Serine/threonine-protein kinase/endoribonuclease IRE2 (ERN2) in Homo sapiens

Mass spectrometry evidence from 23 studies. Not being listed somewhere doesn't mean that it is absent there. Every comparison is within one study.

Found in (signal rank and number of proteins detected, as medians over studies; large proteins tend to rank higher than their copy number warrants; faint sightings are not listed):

* pancreas; #2600 of 6200 (1 study)
* SW1463 cells; #3200 of 8600 (1 study)
* colon goblet cells; #2900 of 6800 (1 study)
* transplanted colon organoids; #2600 of 4700 (1 study)
* GP2d cells; #3100 of 6700 (1 study)
* jejunal enteroids; #3200 of 6700 (1 study)
* patient-derived tumoroids; #3500 of 6600 (1 study)
* KM12 cells; #3600 of 6700 (1 study)
* colon; #3000 of 4400 (3 studies, 1800 to 4400)
* KM12L4a cells; #3400 of 5600 (1 study)
* colorectal tumor; #5000 of 10000 (1 study)
* enteroids; #4000 of 6300 (1 study)
* colon organoids; #4300 of 7500 (1 study)
* LS180 cells; #5400 of 11000 (1 study)
* colorectal cancer organoids; #4300 of 6200 (1 study)
* SU.86.86 cells; #5000 of 7900 (1 study)
* DLD-1 cells; #5600 of 8100 (2 studies, 4600 to 6600)

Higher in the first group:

* microdissected parenchymal regions of pancreas from pancreatic ductal adenocarcinoma patients; neoplastic parenchyma vs histologically healthy acinar parenchyma: 4.4× (n=9)

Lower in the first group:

* human jejunal enteroids derived from adult stem cells; apical-out suspension culture vs Matrigel culture, both in differentiation medium for 6 days: 7.1× (n=4)
* early-stage non-small cell lung cancer tumours; squamous cell carcinoma vs adenocarcinoma: 1.7× (n=32)
* human NCI-H1944 lung adenocarcinoma cells; IFN-γ (24 h) vs no IFN-γ, both with PTP4A1 siRNA: 1.3× (n=3)
* human NCI-H1944 lung adenocarcinoma cells; IFN-γ (48 h) vs no IFN-γ, both with PTP4A1 siRNA: 1.6× (n=3)

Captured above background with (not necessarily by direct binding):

* streptavidin pull-downs of biotinylated proteins from human HMC-1.2 mast cell leukemia cells expressing IRE1β-TurboID vs streptavidin pull-downs of biotinylated proteins from human HMC-1.2 mast cell leukemia cells expressing V5-TurboID; IRE1β-TurboID vs V5-TurboID control, both with DMSO: quantified only in IRE1b DMSO (n=3)
* streptavidin pull-downs of biotinylated proteins from human HMC-1.2 mast cell leukemia cells expressing IRE1β-TurboID vs streptavidin pull-downs of biotinylated proteins from human HMC-1.2 mast cell leukemia cells expressing V5-TurboID; IRE1β-TurboID vs V5-TurboID control, both with tunicamycin: quantified only in IRE1b TM (n=3)
* anti-FLAG pull-downs from human LS174T colon epithelial cells; IRE1β-FLAG pull-down vs control without transgene: quantified only in IRE1β-FLAG (n=3)